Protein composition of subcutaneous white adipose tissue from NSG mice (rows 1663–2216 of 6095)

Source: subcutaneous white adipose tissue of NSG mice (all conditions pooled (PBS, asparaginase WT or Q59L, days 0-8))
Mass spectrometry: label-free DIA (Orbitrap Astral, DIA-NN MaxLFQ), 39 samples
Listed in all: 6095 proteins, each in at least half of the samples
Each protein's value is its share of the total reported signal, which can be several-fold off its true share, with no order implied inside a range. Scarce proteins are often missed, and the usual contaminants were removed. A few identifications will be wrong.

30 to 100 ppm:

Aamdc
Aarsd1
Abca9
Abhd1
Abhd11
Abhd12
Abhd15
Abhd16a
Abi1
Acad12
Acad8
Acbd3
Acin1
Acot7
Acox3
Acp2
Acsf3
Acss2
Actl6a
Acy1
Acyp1
Adam10
Adh5
Ado
Adprh
Adprs
Adrb3
Adrm1
Agfg1
Ago1
Ago2
Aif1
Akr1c13
Akr1e2
Alyref
Amdhd2
Amfr
Anp32e
Ap1g1
Ap2s1
Ap3b1
Ap3m1
Apoc3
Araf
Arap1
Arfip1
Arg2
Arhgap29
Arhgef1
Arl2
Arl8a
Armc10
Arpc1a
Arpc5l
Arpp19
Arrb1
Aspscr1
Atad1
Atad3a
Atg7
Atl2
Atl3
Atp5mk
Atp6v0a1
Atp6v1d
Atxn10
Bag5
Bag6
Bax
Bclaf1
Bicd1
Bles03
Bnip1
Bnip3
Bola2
Bst2
Btnl9
Bub3
C1s1
C2cd5
C8a
C8g
C9
Cad
Cars1
Cc2d1b
Ccdc124
Ccdc22
Ccdc93
Cd151
Cd2ap
Cd34
Cdadc1
Cdc37
Cdc42bpa
Cdkn2c
Cds2
Cenpv
Ces2g
Cfdp1
Chm
Chmp2b
Clip1
Clns1a
Clpx
Cmas
Cnn3
Cnpy4
Cntn6
Coa3
Coa7
Col5a2
Colgalt1
Commd2
Cops2
Coq8a
Coq9
Coro7
Cpb2
Cpn1
Cpt1a
Cr1l
Cryzl1
Cse1l
Csnk2a2
Csnk2b
Ctbp1
Cth
Ctnna1
Ctnnd1
Ctsa
Cul3
Cul5
Cutc
Cyba
Cyfip1
Cyp2d22
Cyrib
Dap3
Dbn1
Dcaf8
Dcakd
Dctn3
Dcxr
Ddhd2
Ddi2
Ddx6
Dek
Dhrs11
Dhx15
Dlg1
Dmtn
Dnaja1
Dnajb2
Dnm1l
Drg2
Dusp3
Dync1li2
Dysf
Ecsit
Edf1
Efemp1
Efr3a
Eif3m
Eif4g2
Eif5b
Eipr1
Emc7
Emc8
Emd
Endog
Engase
Eno2
Enoph1
Enpp4
Ensa
Entpd1
Epb41l1
Eps15l1
Eps8
Erc1
Ero1a
Esam
Esyt2
Etf1
Exoc2
Exoc7
F10
Faf2
Fahd2a
FAM120A
Fdps
Fermt3
Fgf1
Flot1
Fmr1
Fnta
Fubp3
Fyn
G3bp1
G3bp2
Gaa
Gak
Galk2
Galnt2
Gar1
Gart
Gatd1
Gbp9
Gclm
Gfer
Gfus
Ghitm
Glb1
Gltp
Glyr1
Gng11
Gng12
Gnl1
Gns
Golga3
Golgb1
Gp1ba
Gps1
Gpt2
Gripap1
Gsdmd
Gusb
Gyg1
Hars2
Hcfc1
Hcls1
Hgs
Hip1
Hmgb2
Hmgcs1
Hmgcs2
Hmox1
Hnrnpa0
Hnrnpab
Hook3
Hpcal1
Hras
Hs1bp3
Hsbp1
Hspa13
Hspa2
Htatsf1
Htt
Hyi
Iars1
Idi1
Ifi205a
Ifitm3
Igbp1
Ilf3
Ipo7
Isoc2a
Itga1
Itga6
Itgam
Itsn1
Jagn1
Jpt2
Klkb1
Lactb2
Lama5
Lamtor3
Lancl1
Larp1
Lars2
Ldb3
Lgals12
Lgals9
Lima1
Limch1
Lman1
Lnpep
Lpgat1
Lpin1
Lrpap1
Lrrc47
Luc7l2
Lyplal1
Macf1
Man1a1
Man2a1
Man2b1
Man2c1
Manf
Map2k4
Matr3
Mavs
Mcee
Me2
Metap1
Mia2
Mia3
Mindy1
Mix23
Mlec
Mme
Mob1b/Mob1a
Mocs3
Mogs
Mov10
Mpi
Mtco1
Mtx2
Naa15
Naaa
Naglu
Nck1
Ncln
Ncstn
Ndrg2
Ndrg3
Ndufaf2
Necab1
Nfxl1
Nhlrc2
Niban1
Nit1
Nlrx1
Nmi
Nmral1
Nmt1
Nmt2
Nnt
Nqo2
Nrdc
Nucb2
Nudt19
Nudt3
Nudt4
Nudt9
Nup98
Ociad1
Os9
Osbpl11
Osbpl9
Oxr1
Pabpn1
Papss2
Parp1
Pbdc1
Pcdh1
Pck2
Pcyt1a
Pcyt2
Pdcd6
Pdk1
Pef1
Pfkfb2
Pgam5
Pglyrp2
Pgm3
Phldb1
Phyh
Pi4ka
Pik3c3
Pin1
Pip4k2a
Pir
Pitrm1
Plbd1
Plbd2
Plcb3
Plekho2
Plin3
Pltp
Plvap
Plxdc2
Pnpla8
Pofut1
Poglut1
Poglut3
Poldip2
Ppic
Ppil1
Ppm1f
Ppp1cc
Ppp1r12c
Ppp2r1b
Ppp3r1
Ppt1
Preb
Prkar1a
Prkcb
Prmt5
Prnp
Prorsd1
Prpf8
Prps1
Prrc1
Psmd4
Psmd6
Psmd8
Psme2
Psmf1
Ptges
Ptges2
Ptges3
Ptp4a2
Pym1
Qars1
Qsox1
Rab11fip5
Rab3d
Rab3il1
Rab4b
Rab8a
Raly
Rangap1
Rap1a
Rap2c
Rars1
Rasa3
Rasip1
Rbbp4
Rbbp7
Rbm14
Rbp1
Reep6
Rer1
Rgcc
Rgs10
Rheb
Rigi
Rpl32
Rps27
Sap30bp
Scarb1
Scfd1
Scly
Sco1
Sdf2
Sec13
Sema4f
Sephs1
Septin2
Septin4
Serpina10
Serpina3c
Serpina3m
Serpina3n
Serpine2
Sf3a1
Sf3a3
Sf3b1
Sgpl1
Sh3kbp1
Shmt2
Shpk
Sirt2
Skt
Slc25a12
Slc25a24
Slc25a35
Slc29a1
Slc33a1
Smarcc2
Smndc1
Smoc1
Smurf1
Snap29
Snf8
Snrpa
Snx12
Snx18
Snx4
Son
Sorbs3
Sort1
Spag9
Spcs3
Sptb
Srsf10
Srsf4
Stab1
Stim1
Stk10
Stk3
Stmn1
Stub1
Sugt1
Sult1e1
Sumo1
Suox
Supt16h
Swap70
Synpo
Tacc1
Tap1
Tapbp
Tax1bp3
Tbca
Tbl2
Tcea1
Tfam
Thbs1
Thop1
Tm9sf2
Tmed7
Tmem11
Tmem126a
Tmem65
Tnpo1
Tns2
Tom1
Tom1l2
Tor1aip1
Tpd52
Tpmt
Tpr
Trappc1
Trappc2l
Trappc4
Trim3
Triobp
Trip10
Tsc22d3
Tsg101
Tsnax
Tubb3
Tubb4a
Twf2
Uaca
Uap1l1
Uba2
Uba5
Ubap2l
Ube2h
Ube2i
Ube2r2
Ube3a
Ufd1
Unc119b
Urod
Usp14
Usp9x
Vac14
Vars1
Vcpip1
Vps36
Vti1b
Washc2
Wasl
Wdr7
Wipi2
Wnk1
Yap1
Zdbf2
Zfp947